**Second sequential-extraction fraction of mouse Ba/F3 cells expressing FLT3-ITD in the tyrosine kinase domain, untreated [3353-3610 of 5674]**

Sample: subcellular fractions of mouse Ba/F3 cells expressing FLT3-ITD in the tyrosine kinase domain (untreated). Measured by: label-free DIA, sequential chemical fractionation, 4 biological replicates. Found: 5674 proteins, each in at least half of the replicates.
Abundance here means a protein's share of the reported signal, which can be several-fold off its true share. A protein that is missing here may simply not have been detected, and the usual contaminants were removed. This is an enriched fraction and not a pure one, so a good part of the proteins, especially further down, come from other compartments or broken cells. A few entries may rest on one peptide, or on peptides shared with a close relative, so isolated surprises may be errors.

| gene | accession | name | amount (ppm) | found in | annotated in |
| --- | --- | --- | --- | --- | --- |
| Stk4 | Q9JI11 | Serine/threonine-protein kinase 4 | 21 | 4/4 | cytoplasm and nucleus |
| Enoph1 | Q8BGB7 | Enolase-phosphatase E1 | 21 | 4/4 | cytoplasm and nucleus |
| Grk6 | O70293 | G protein-coupled receptor kinase 6 | 21 | 4/4 | membrane |
| Kpna6 | O35345 | Importin subunit alpha-7 | 21 | 4/4 | cytoplasm |
| Arl14ep | Q8BIX3 | ARL14 effector protein | 21 | 4/4 | cytoplasm |
| Tmem115 | Q9WUH1 | Transmembrane protein 115 | 21 | 4/4 | Golgi |
| Acp6 | Q8BP40 | Lysophosphatidic acid phosphatase type 6 | 21 | 3/4 | mitochondrion |
| Pycr3 | Q9DCC4 | Pyrroline-5-carboxylate reductase 3 | 21 | 4/4 | cytoplasm |
| Sh3glb1 | Q9JK48 | Endophilin-B1 | 21 | 4/4 | cytoplasm and Golgi |
| Golga1 | Q9CW79 | Golgin subfamily A member 1 | 21 | 4/4 | Golgi and cytoplasmic vesicle |
| Gabarap | Q9DCD6 | Gamma-aminobutyric acid receptor-associated protein | 21 | 4/4 | cytoplasmic vesicle and autophagosome membrane |
| Znf131 | Q8K3J5 | Zinc finger protein 131 | 21 | 4/4 | nucleus |
| Gen1 | Q8BMI4 | Flap endonuclease GEN homolog 1 | 21 | 4/4 | nucleus |
| Ddi1 | Q9DAF3 | Protein DDI1 homolog 1 | 21 | 4/4 |  |
| Rapgef6 | Rapgef6 |  | 21 | 4/4 |  |
| Pdk3 | Q922H2 | [Pyruvate dehydrogenase (acetyl-transferring)] kinase isozyme 3, mitochondrial | 21 | 4/4 | mitochondrion |
| Cachd1 | Q6PDJ1 | VWFA and cache domain-containing protein 1 | 21 | 2/4 | membrane |
| Ankrd11 | E9Q4F7 | Ankyrin repeat domain-containing protein 11 | 21 | 4/4 | nucleus |
| Smyd2 | Q8R5A0 | N-lysine methyltransferase SMYD2 | 21 | 4/4 | cytoplasm and cytosol |
| Ostc | Q78XF5 | Oligosaccharyltransferase complex subunit OSTC | 21 | 3/4 | endoplasmic reticulum and membrane |
| Ksr1 | Q61097 | Kinase suppressor of Ras 1 | 21 | 4/4 | cytoplasm and membrane |
| Mphosph10 | Q810V0 | U3 small nucleolar ribonucleoprotein protein MPP10 | 21 | 4/4 | nucleus and nucleolus |
| Nf1 | Q04690 | Neurofibromin | 21 | 4/4 | nucleus and nucleolus |
| Hagh | Q99KB8 | Hydroxyacylglutathione hydrolase, mitochondrial | 21 | 4/4 | mitochondrion and cytoplasm |
| Aptx | Q7TQC5 | Aprataxin | 21 | 4/4 | nucleus and nucleoplasm |
| Gnl1 | P36916 | Guanine nucleotide-binding protein-like 1 | 21 | 4/4 |  |
| Myo9b | Q9QY06 | Unconventional myosin-IXb | 21 | 4/4 | cytoplasm and cell cortex |
| Crebbp | P45481 | Histone lysine acetyltransferase CREBBP | 21 | 4/4 | cytoplasm and nucleus |
| Surf6 | P70279 | Surfeit locus protein 6 | 21 | 4/4 | nucleus and nucleoplasm |
| Tut7 | Q5BLK4 | Terminal uridylyltransferase 7 | 21 | 4/4 | cytoplasm |
| Bloc1s4 | Q8VED2 | Biogenesis of lysosome-related organelles complex 1 subunit 4 | 21 | 4/4 | cytoplasm |
| Tceanc2 | Q8R2M0 | Transcription elongation factor A N-terminal and central domain-containing protein 2 | 21 | 4/4 | nucleus |
| Ube2g1 | P62254 | Ubiquitin-conjugating enzyme E2 G1 | 21 | 4/4 |  |
| Arl8a | Q8VEH3 | ADP-ribosylation factor-like protein 8A | 21 | 4/4 | late endosome membrane and lysosome |
| Dbr1 | Q923B1 | Lariat debranching enzyme | 21 | 4/4 | nucleus |
| Nisch | Q80TM9 | Nischarin | 21 | 4/4 | cell membrane and cytoplasm |
| Tcf20 | Q9EPQ8 | Transcription factor 20 | 21 | 3/4 | nucleus |
| Mtbp | Q8BJS8 | Mdm2-binding protein | 21 | 4/4 |  |
| Zbtb2 | Zbtb2 |  | 21 | 4/4 |  |
| Hltf | Q6PCN7 | Helicase-like transcription factor | 21 | 4/4 | cytoplasm and nucleus |
| Bclaf3 | A2AG58 | BCLAF1 and THRAP3 family member 3 | 21 | 3/4 | mitochondrion |
| Prkaa1 | Q5EG47 | 5'-AMP-activated protein kinase catalytic subunit alpha-1 | 21 | 4/4 | cytoplasm and nucleus |
| Mef2a | Q60929 | Myocyte-specific enhancer factor 2A | 21 | 4/4 | nucleus |
| Tomt | A1Y9I9 | Transmembrane O-methyltransferase homolog | 21 | 3/4 | cytoplasm and endoplasmic reticulum |
| Fosl1 | P48755 | Fos-related antigen 1 | 21 | 4/4 | nucleus |
| Blm | O88700 | RecQ-like DNA helicase BLM | 21 | 4/4 | nucleus |
| Gphn | Q8BUV3 | Gephyrin | 21 | 4/4 | postsynaptic cell membrane and cell membrane |
| Plscr1 | Q9JJ00 | Phospholipid scramblase 1 | 21 | 4/4 | cell membrane and nucleus |
| Phrf1 | A6H619 | PHD and RING finger domain-containing protein 1 | 21 | 4/4 |  |
| Igsf1 | Q7TQA1 | Immunoglobulin superfamily member 1 | 21 | 4/4 | membrane and secreted |
| Zfyve1 | Q810J8 | Zinc finger FYVE domain-containing protein 1 | 21 | 4/4 | Golgi and endoplasmic reticulum |
| Sirt2 | Q8VDQ8 | NAD-dependent protein deacetylase sirtuin-2 | 21 | 4/4 | nucleus and cytoplasm |
| Nubp2 | Q9R061 | Cytosolic Fe-S cluster assembly factor NUBP2 | 21 | 4/4 | nucleus and cytoplasm |
| Mtpap | Q9D0D3 | Poly(A) RNA polymerase, mitochondrial | 21 | 4/4 | cytoplasm and mitochondrion |
| Fzr1 | Q9R1K5 | Fizzy-related protein homolog | 21 | 4/4 |  |
| Dyrk1a | Q61214 | Dual specificity tyrosine-phosphorylation-regulated kinase 1A | 20 | 4/4 | nucleus |
| Rbm12 | Q8R4X3 | RNA-binding protein 12 | 20 | 4/4 | nucleus |
| Acaca | Q5SWU9 | Acetyl-CoA carboxylase 1 | 20 | 4/4 | cytoplasm and cytosol |
| Nup205 | Nup205 |  | 20 | 4/4 |  |
| Dynlt1 | P51807 | Dynein light chain Tctex-type 1 | 20 | 3/4 | Golgi and cytoplasm |
| Lrrc1 | Q80VQ1 | Leucine-rich repeat-containing protein 1 | 20 | 4/4 | cytoplasm and membrane |
| Bet1 | O35623 | BET1 homolog | 20 | 4/4 | endoplasmic reticulum and Golgi |
| Pbx1 | P41778 | Pre-B-cell leukemia transcription factor 1 | 20 | 4/4 | nucleus |
| Smap2 | Q7TN29 | Stromal membrane-associated protein 2 | 20 | 4/4 | cytoplasm |
| Ctps2 | P70303 | CTP synthase 2 | 20 | 4/4 |  |
| Psmb10 | O35955 | Proteasome subunit beta type-10 | 20 | 4/4 | cytoplasm and nucleus |
| Klc1 | O88447 | Kinesin light chain 1 | 20 | 4/4 | cell projection and growth cone |
| Wee1 | P47810 | Wee1-like protein kinase | 20 | 4/4 | nucleus |
| Rdh11 | Q9QYF1 | Retinol dehydrogenase 11 | 20 | 3/4 | endoplasmic reticulum |
| Pard3 | Q99NH2 | Partitioning defective 3 homolog | 20 | 4/4 | cytoplasm and endomembrane system |
| Nde1 | Q9CZA6 | Nuclear distribution protein nudE homolog 1 | 20 | 4/4 | cytoplasm and cytoskeleton |
| Rnf130 | Q8VEM1 | E3 ubiquitin-protein ligase RNF130 | 20 | 4/4 | membrane and cytoplasm |
| Pimreg | Q8BFY7 | Protein PIMREG | 20 | 4/4 | nucleus and nucleolus |
| Tyms | P07607 | Thymidylate synthase | 20 | 4/4 | nucleus and cytoplasm |
| U2af1l4 | Q8BGJ9 | Splicing factor U2AF 26 kDa subunit | 20 | 4/4 | nucleus and cytoplasm |
| Akap9 | Q70FJ1 | A-kinase anchor protein 9 | 20 | 4/4 | Golgi and cytoplasm |
| Cep131 | Q62036 | Centrosomal protein of 131 kDa | 20 | 4/4 | cytoplasm and cytoskeleton |
| Lypla2 | Q9WTL7 | Acyl-protein thioesterase 2 | 20 | 4/4 | cytoplasm |
| Ddx20 | Q9JJY4 | Probable ATP-dependent RNA helicase DDX20 | 20 | 4/4 | cytoplasm and nucleus |
| Pdk1 | Q8BFP9 | [Pyruvate dehydrogenase (acetyl-transferring)] kinase isozyme 1, mitochondrial | 20 | 4/4 | mitochondrion |
| Golga2 | Q921M4 | Golgin subfamily A member 2 | 20 | 4/4 | Golgi and endoplasmic reticulum |
| Surf4 | Q64310 | Surfeit locus protein 4 | 20 | 4/4 | endoplasmic reticulum and Golgi |
| Mrps16 | Q9CPX7 | Small ribosomal subunit protein bS16m | 20 | 4/4 | mitochondrion |
| Atp11b | Q6DFW5 | Phospholipid-transporting ATPase IF | 20 | 4/4 | recycling endosome membrane and early endosome |
| Pnp | P23492 | Purine nucleoside phosphorylase | 20 | 4/4 | cytoplasm |
| Stmn2 | P55821 | Stathmin-2 | 20 | 4/4 | cytoplasm and perinuclear region |
| Dph6 | Q9CQ28 | Diphthine--ammonia ligase | 20 | 4/4 |  |
| Fxn | O35943 | Frataxin, mitochondrial | 20 | 4/4 | mitochondrion and cytoplasm |
| Cstb | Q62426 | Cystatin-B | 20 | 4/4 | cytoplasm |
| Emsy | Q8BMB0 | BRCA2-interacting transcriptional repressor EMSY | 20 | 4/4 | nucleus |
| Map2k4 | P47809 | Dual specificity mitogen-activated protein kinase kinase 4 | 20 | 4/4 | cytoplasm and nucleus |
| Itm2b | O89051 | Integral membrane protein 2B | 20 | 4/4 | Golgi and cell membrane |
| Pop7 | Q9DCH2 | Ribonuclease P protein subunit p20 | 20 | 4/4 | nucleus and nucleolus |
| Tnfaip8l2 | Q9D8Y7 | Tumor necrosis factor alpha-induced protein 8-like protein 2 | 20 | 3/4 | cytoplasm and nucleus |
| Ugdh | O70475 | UDP-glucose 6-dehydrogenase | 20 | 4/4 |  |
| Dbt | P53395 | Lipoamide acyltransferase component of branched-chain alpha-keto acid dehydrogenase complex, mitochondrial | 20 | 4/4 | mitochondrion |
| Nab2 | Q61127 | NGFI-A-binding protein 2 | 20 | 4/4 | nucleus |
| Tprn | A2AI08 | Taperin | 20 | 4/4 | cell projection and stereocilium |
| Itgb2 | P11835 | Integrin beta-2 | 20 | 4/4 | cell membrane and membrane raft |
| Foxn3 | Q499D0 | Forkhead box protein N3 | 20 | 4/4 | nucleus |
| Mcmbp | Q8R3C0 | Mini-chromosome maintenance complex-binding protein | 20 | 4/4 | nucleus |
| Ndrg3 | Q9QYF9 | Protein NDRG3 | 20 | 4/4 |  |
| Trnt1 | Q8K1J6 | CCA tRNA nucleotidyltransferase 1, mitochondrial | 20 | 4/4 | mitochondrion and cytoplasm |
| Kif13b | Kif13b |  | 20 | 4/4 |  |
| Praf2 | Q9JIG8 | PRA1 family protein 2 | 20 | 4/4 | endosome membrane |
| Leng1 | Q9DB98 | Leukocyte receptor cluster member 1 homolog | 20 | 4/4 |  |
| Rcor3 | Q6PGA0 | REST corepressor 3 | 20 | 4/4 | nucleus |
| Wipi2 | Q80W47 | WD repeat domain phosphoinositide-interacting protein 2 | 20 | 4/4 | preautophagosomal structure membrane |
| Ezh1 | P70351 | Histone-lysine N-methyltransferase EZH1 | 20 | 4/4 | nucleus |
| Zeb2 | Q9R0G7 | Zinc finger E-box-binding homeobox 2 | 20 | 4/4 | nucleus and chromosome |
| Sec61g | P60060 | Protein transport protein Sec61 subunit gamma | 20 | 4/4 | endoplasmic reticulum |
| Znf710 | Q3U288 | Zinc finger protein 710 | 20 | 4/4 | nucleus |
| Adi1 | Q99JT9 | Acireductone dioxygenase | 20 | 4/4 | cytoplasm and nucleus |
| Grap | Q9CX99 | GRB2-related adapter protein | 20 | 4/4 | membrane and synapse |
| Rsf1 | Rsf1 |  | 20 | 4/4 |  |
| Mdp1 | Q9D967 | Magnesium-dependent phosphatase 1 | 20 | 4/4 |  |
| Mtm1 | Q9Z2C5 | Myotubularin | 20 | 4/4 | cytoplasm and cell membrane |
| Desi2 | Q9D291 | Deubiquitinase DESI2 | 20 | 3/4 | cytoplasm |
| Mob2 | Q8VI63 | MOB kinase activator 2 | 20 | 4/4 | nucleus and cytoplasm |
| Ttk | P35761 | Dual specificity protein kinase TTK | 20 | 4/4 |  |
| Fbxo28 | Q8BIG4 | F-box only protein 28 | 20 | 4/4 | chromosome and centromere |
| Ykt6 | Q9CQW1 | Synaptobrevin homolog YKT6 | 20 | 4/4 | cytoplasm and cytosol |
| Ppp2r2d | Q925E7 | Serine/threonine-protein phosphatase 2A 55 kDa regulatory subunit B delta isoform | 20 | 3/4 | cytoplasm |
| Cryz | P47199 | Quinone oxidoreductase | 20 | 4/4 | cytoplasm |
| Golga3 | P55937 | Golgin subfamily A member 3 | 20 | 4/4 | cytoplasm and Golgi |
| Traf6 | P70196 | TNF receptor-associated factor 6 | 20 | 4/4 | cytoplasm and cell cortex |
| Rab32 | Q9CZE3 | Ras-related protein Rab-32 | 20 | 4/4 | mitochondrion and cytoplasmic vesicle |
| Vamp7 | P70280 | Vesicle-associated membrane protein 7 | 20 | 4/4 | cytoplasmic vesicle and secretory vesicle membrane |
| Bcl2 | P10417 | Apoptosis regulator Bcl-2 | 20 | 4/4 | mitochondrion and nucleus |
| Tprkb | Q8QZZ7 | EKC/KEOPS complex subunit Tprkb | 20 | 4/4 | cytoplasm and cytosol |
| Ttc5 | Q99LG4 | Tetratricopeptide repeat protein 5 | 20 | 4/4 | nucleus and cytoplasm |
| Atxn1 | P54254 | Ataxin-1 | 20 | 4/4 | cytoplasm and nucleus |
| Gm2a | Q60648 | Ganglioside GM2 activator | 20 | 4/4 | lysosome |
| Armc8 | Q9DBR3 | Armadillo repeat-containing protein 8 | 20 | 4/4 | nucleus and cytoplasm |
| Gmpr2 | Q99L27 | GMP reductase 2 | 20 | 4/4 |  |
| Tnrc6b | Q8BKI2 | Trinucleotide repeat-containing gene 6B protein | 20 | 4/4 | cytoplasm and p-body |
| Ovca2 | Q9D7E3 | Esterase OVCA2 | 20 | 4/4 |  |
| Abcc4 | E9Q236 | ATP-binding cassette sub-family C member 4 | 19 | 4/4 | basolateral cell membrane and apical cell membrane |
| Cryzl1 | Q921W4 | Quinone oxidoreductase-like protein 1 | 19 | 3/4 | early endosome |
| Telo2 | Q9DC40 | Telomere length regulation protein TEL2 homolog | 19 | 4/4 | cytoplasm and membrane |
| Arhgap28 | Q8BN58 | Rho GTPase-activating protein 28 | 19 | 4/4 |  |
| Rrp7a | Q9D1C9 | Ribosomal RNA-processing protein 7 homolog A | 19 | 4/4 | nucleus and nucleolus |
| Ptp4a2 | O70274 | Protein tyrosine phosphatase type IVA 2 | 19 | 4/4 | cell membrane and early endosome |
| Fam204a | Q8C6C7 | Protein FAM204A | 19 | 4/4 |  |
| Zbtb14 | Q08376 | Zinc finger and BTB domain-containing protein 14 | 19 | 4/4 | nucleus |
| Rad51 | Q08297 | DNA repair protein RAD51 homolog 1 | 19 | 4/4 | nucleus and cytoplasm |
| Sod1 | P08228 | Superoxide dismutase [Cu-Zn] | 19 | 4/4 | cytoplasm and nucleus |
| Acad9 | Q8JZN5 | Complex I assembly factor ACAD9, mitochondrial | 19 | 4/4 | mitochondrion |
| Arih2 | Q9Z1K6 | E3 ubiquitin-protein ligase ARIH2 | 19 | 4/4 | nucleus and cytoplasm |
| Tpp1 | O89023 | Tripeptidyl-peptidase 1 | 19 | 4/4 | lysosome and melanosome |
| Tk1 | P04184 | Thymidine kinase, cytosolic | 19 | 4/4 | cytoplasm |
| Jarid2 | Q62315 | Protein Jumonji | 19 | 4/4 | nucleus |
| Angpt1 | O08538 | Angiopoietin-1 | 19 | 4/4 | secreted |
| Mtmr3 | Q8K296 | Phosphatidylinositol-3,5-bisphosphate 3-phosphatase MTMR3 | 19 | 4/4 | cytoplasm and cytosol |
| Mpnd | Q3TV65 | MPN domain-containing protein | 19 | 4/4 |  |
| Dnaaf5 | B9EJR8 | Dynein axonemal assembly factor 5 | 19 | 4/4 | cytoplasm and cytoplasmic granule |
| Adap1 | Adap1 |  | 19 | 4/4 |  |
| Rasal3 | Q8C2K5 | RAS protein activator like-3 | 19 | 4/4 | cytoplasm and cell cortex |
| Polr2m | Q6P6I6 | DNA-directed RNA polymerase II subunit GRINL1A | 19 | 3/4 | nucleus |
| Gabarapl1 | Q8R3R8 | Gamma-aminobutyric acid receptor-associated protein-like 1 | 19 | 4/4 | cytoplasmic vesicle and autophagosome |
| Snapc4 | Q8BP86 | snRNA-activating protein complex subunit 4 | 19 | 4/4 | nucleus |
| Stat5a | P42230 | Signal transducer and activator of transcription 5A | 19 | 4/4 | cytoplasm and nucleus |
| Mapk12 | O08911 | Mitogen-activated protein kinase 12 | 19 | 4/4 | cytoplasm and nucleus |
| Arhgap29 | Q8CGF1 | Rho GTPase-activating protein 29 | 19 | 3/4 |  |
| Cdk13 | Q69ZA1 | Cyclin-dependent kinase 13 | 19 | 4/4 | nucleus |
| Mapk8 | Q91Y86 | Mitogen-activated protein kinase 8 | 19 | 3/4 | cytoplasm and nucleus |
| Zwint | Q9CQU5 | Outer kinetochore KNL1 complex subunit ZWINT | 19 | 4/4 | nucleus and chromosome |
| Znf367 | Q0VDT2 | Zinc finger protein 367 | 19 | 3/4 | nucleus |
| Zkscan1 | Q8BGS3 | Zinc finger protein with KRAB and SCAN domains 1 | 19 | 4/4 | nucleus |
| Uap1l1 | Q3TW96 | UDP-N-acetylhexosamine pyrophosphorylase-like protein 1 | 19 | 4/4 |  |
| Szrd1 | Q6NXN1 | SUZ RNA-binding domain-containing | 19 | 4/4 |  |
| Gfpt1 | P47856 | Glutamine--fructose-6-phosphate aminotransferase [isomerizing] 1 | 19 | 3/4 |  |
| 1110059G10Rik | 1110059G10Rik |  | 19 | 4/4 |  |
| Guk1 | Q64520 | Guanylate kinase | 19 | 4/4 | photoreceptor inner segment and cytoplasm |
| Tom1 | O88746 | Target of Myb1 membrane trafficking protein | 19 | 4/4 | cytoplasm and endosome membrane |
| Tut1 | Q8R3F9 | Speckle targeted PIP5K1A-regulated poly(A) polymerase | 19 | 4/4 | nucleus and nucleolus |
| Mri1 | Q9CQT1 | Methylthioribose-1-phosphate isomerase | 19 | 4/4 | cytoplasm and nucleus |
| Rnf168 | Q80XJ2 | E3 ubiquitin-protein ligase RNF168 | 19 | 4/4 | nucleus |
| Golgb1 | Golgb1 |  | 19 | 3/4 |  |
| Sphk2 | Q9JIA7 | Sphingosine kinase 2 | 19 | 4/4 | lysosome and cytoplasm |
| Macf1 | Macf1 |  | 19 | 4/4 |  |
| Mrpl14 | Q9D1I6 | Large ribosomal subunit protein uL14m | 19 | 3/4 | mitochondrion |
| Pde8b | E9Q4S1 | High affinity cAMP-specific and IBMX-insensitive 3',5'-cyclic phosphodiesterase 8B | 19 | 3/4 |  |
| Spcs2 | Q9CYN2 | Signal peptidase complex subunit 2 | 19 | 3/4 | endoplasmic reticulum |
| Lactb2 | Q99KR3 | Endoribonuclease LACTB2 | 19 | 4/4 | mitochondrion |
| Stk38 | Q91VJ4 | Serine/threonine-protein kinase 38 | 19 | 4/4 | nucleus and cytoplasm |
| Polr2f | P61219 | DNA-directed RNA polymerases I, II, and III subunit RPABC2 | 19 | 4/4 | nucleus and nucleolus |
| Polr3f | Q921X6 | DNA-directed RNA polymerase III subunit RPC6 | 19 | 4/4 | nucleus |
| Icam2 | P35330 | Intercellular adhesion molecule 2 | 19 | 4/4 | membrane and cell projection |
| Rbm19 | Q8R3C6 | Probable RNA-binding protein 19 | 19 | 4/4 | nucleus and nucleolus |
| Fbxo30 | Q8BJL1 | F-box only protein 30 | 19 | 4/4 |  |
| Gapdh | P16858 | Glyceraldehyde-3-phosphate dehydrogenase | 19 | 3/4 | cytoplasm and cytosol |
| Unc119b | Q8C4B4 | Protein unc-119 homolog B | 19 | 4/4 | cell projection and cilium |
| Mrnip | Q9D1F5 | MRN complex-interacting protein | 19 | 4/4 | nucleus and nucleoplasm |
| Nprl3 | Q8VIJ8 | GATOR1 complex protein NPRL3 | 19 | 4/4 | lysosome |
| Fam117b | Q3U3E2 | Protein FAM117B | 19 | 4/4 |  |
| Cul4b | A2A432 | Cullin-4B | 18 | 4/4 | cytoplasm and nucleus |
| Arhgef40 | Q3UPH7 | Rho guanine nucleotide exchange factor 40 | 18 | 4/4 | cytoplasm |
| Rbsn | Q80Y56 | Rabenosyn-5 | 18 | 4/4 | cell membrane and early endosome membrane |
| Mycbp2 | Q7TPH6 | E3 ubiquitin-protein ligase MYCBP2 | 18 | 4/4 | nucleus and cell projection |
| Msra | Q9D6Y7 | Mitochondrial peptide methionine sulfoxide reductase | 18 | 4/4 | mitochondrion and cytoplasm |
| Hjurp | Q6PG16 | Holliday junction recognition protein | 18 | 4/4 | nucleus and nucleolus |
| Znhit2 | Q9QY66 | Zinc finger HIT domain-containing protein 2 | 18 | 4/4 |  |
| Mif4gd | Q3UBZ5 | MIF4G domain-containing protein | 18 | 4/4 | cytoplasm and nucleus |
| Uck2 | Q99PM9 | Uridine-cytidine kinase 2 | 18 | 4/4 |  |
| Zfp809 | G3X9G7 | Zinc finger protein 809 | 18 | 4/4 | nucleus |
| Golga5 | Q9QYE6 | Golgin subfamily A member 5 | 18 | 4/4 | Golgi |
| Dhrs4 | Q99LB2 | Dehydrogenase/reductase SDR family member 4 | 18 | 4/4 | peroxisome |
| Jmy | Q9QXM1 | Junction-mediating and -regulatory protein | 18 | 4/4 | nucleus and cytoplasmic vesicle |
| Ubash3b | Q8BGG7 | Ubiquitin-associated and SH3 domain-containing protein B | 18 | 4/4 | cytoplasm and nucleus |
| Ktn1 | Q61595 | Kinectin | 18 | 4/4 | endoplasmic reticulum |
| Asb3 | Q9WV72 | Ankyrin repeat and SOCS box protein 3 | 18 | 4/4 | cytoplasm |
| Pcnt | P48725 | Pericentrin | 18 | 4/4 | cytoplasm and cytoskeleton |
| Mapre2 | Q8R001 | Microtubule-associated protein RP/EB family member 2 | 18 | 4/4 | cytoplasm and cytoskeleton |
| Alkbh3 | Q8K1E6 | Alpha-ketoglutarate-dependent dioxygenase alkB homolog 3 | 18 | 4/4 | nucleus and cytoplasm |
| Usp4 | P35123 | Ubiquitin carboxyl-terminal hydrolase 4 | 18 | 4/4 | cytoplasm and nucleus |
| Pros1 | Q08761 | Vitamin K-dependent protein S | 18 | 2/4 | secreted |
| Kctd18 | Kctd18 |  | 18 | 4/4 |  |
| Znf318 | Q99PP2 | Zinc finger protein 318 | 18 | 4/4 | nucleus |
| Papss1 | Q60967 | Bifunctional 3'-phosphoadenosine 5'-phosphosulfate synthase 1 | 18 | 4/4 |  |
| Pknox1 | O70477 | Homeobox protein PKNOX1 | 18 | 4/4 | nucleus |
| Rptor | Q8K4Q0 | Regulatory-associated protein of mTOR | 18 | 4/4 | cytoplasm and lysosome |
| Atxn7l3 | A2AWT3 | Ataxin-7-like protein 3 | 18 | 4/4 | nucleus |
| Sla2 | Q8R4L0 | Src-like-adapter 2 | 18 | 4/4 | cytoplasm and cell membrane |
| Triobp | Q99KW3 | TRIO and F-actin-binding protein | 18 | 4/4 | nucleus and cytoplasm |
| Rmc1 | Q8VC42 | Regulator of MON1-CCZ1 complex | 18 | 4/4 | lysosome and late endosome membrane |
| Sufu | Q9Z0P7 | Suppressor of fused homolog | 18 | 3/4 | cytoplasm and nucleus |
| Pcgf2 | P23798 | Polycomb group RING finger protein 2 | 18 | 4/4 | nucleus |
| Arid4a | F8VPQ2 | AT-rich interactive domain-containing protein 4A | 18 | 4/4 | nucleus |
| Hmces | Q8R1M0 | Abasic site processing protein HMCES | 18 | 4/4 | chromosome |
| Aldoc | P05063 | Fructose-bisphosphate aldolase C | 18 | 4/4 |  |
| Dpp9 | Q8BVG4 | Dipeptidyl peptidase 9 | 18 | 4/4 | cytoplasm and cytosol |
| Mrps27 | Q8BK72 | Small ribosomal subunit protein mS27 | 18 | 4/4 | cytoplasm and mitochondrion |
| Slx4 | Q6P1D7 | Structure-specific endonuclease subunit SLX4 | 18 | 4/4 | nucleus |
| Yme1l1 | O88967 | ATP-dependent zinc metalloprotease YME1L1 | 18 | 2/4 | mitochondrion |
| Nfu1 | Q9QZ23 | NFU1 iron-sulfur cluster scaffold homolog, mitochondrial | 18 | 4/4 | mitochondrion and cytoplasm |
| Lpp | Q8BFW7 | Lipoma-preferred partner homolog | 18 | 4/4 | nucleus and cytoplasm |
| Gm6096 | Gm6096 |  | 18 | 3/4 |  |
| Snap47 | Q8R570 | Synaptosomal-associated protein 47 | 18 | 4/4 | endomembrane system and cytoplasm |
| Cfp | P11680 | Properdin | 18 | 4/4 | secreted |
| Sil1 | Q9EPK6 | Nucleotide exchange factor SIL1 | 18 | 4/4 | endoplasmic reticulum |
| Golm1 | Q91XA2 | Golgi membrane protein 1 | 18 | 4/4 | Golgi |
| Osbpl9 | A2A8Z1 | Oxysterol-binding protein-related protein 9 | 18 | 4/4 | late endosome membrane and Golgi |
| Gclc | P97494 | Glutamate--cysteine ligase catalytic subunit | 18 | 4/4 |  |
| Rab8a | P55258 | Ras-related protein Rab-8A | 18 | 4/4 | cell membrane and Golgi |
| Fndc3a | Q8BX90 | Fibronectin type-III domain-containing protein 3A | 18 | 4/4 | Golgi |
| Ahcyl2 | Q68FL4 | Putative adenosylhomocysteinase 3 | 18 | 4/4 | cytoplasm and microsome |
| Dnmt3b | O88509 | DNA (cytosine-5)-methyltransferase 3B | 18 | 4/4 | nucleus |
| Llgl1 | Q80Y17 | Lethal(2) giant larvae protein homolog 1 | 18 | 4/4 | early endosome membrane and Golgi |
| Rsl24d1 | Q99L28 | Probable ribosome biogenesis protein RLP24 | 18 | 3/4 | nucleus and nucleolus |
| Ccdc88b | Q4QRL3 | Coiled-coil domain-containing protein 88B | 18 | 4/4 | membrane and cytoplasm |
| Acadsb | Q9DBL1 | Short/branched chain specific acyl-CoA dehydrogenase, mitochondrial | 18 | 4/4 | mitochondrion |
| Hectd4 | Hectd4 |  | 18 | 4/4 |  |
| Mtmr9 | Q9Z2D0 | Myotubularin-related protein 9 | 18 | 4/4 | cytoplasm and cell projection |
| Slc7a5 | Q9Z127 | Large neutral amino acids transporter small subunit 1 | 18 | 4/4 | apical cell membrane and cell membrane |
| Dusp12 | Q9D0T2 | Dual specificity protein phosphatase 12 | 18 | 4/4 | nucleus and cytoplasm |
| Rexo1 | Q7TT28 | RNA exonuclease 1 homolog | 18 | 4/4 | nucleus |
| Ssbp1 | Q9CYR0 | Single-stranded DNA-binding protein, mitochondrial | 18 | 4/4 | mitochondrion |